# CAPZB, F-actin-capping protein subunit beta in Felis catus

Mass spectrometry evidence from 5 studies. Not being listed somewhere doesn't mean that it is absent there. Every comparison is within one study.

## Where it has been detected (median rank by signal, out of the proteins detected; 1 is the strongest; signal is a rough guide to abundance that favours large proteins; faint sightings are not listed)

skeletal muscle  #170 of 2100 (1 study)
renal cortex  #400 of 2600 (1 study)
brain  #300 of 1300 (1 study)
heart  #220 of 530 (1 study)
oocytes  #590 of 3200 (1 study)
renal medulla  #580 of 2400 (1 study)
connective tissue  #670 of 1800 (1 study)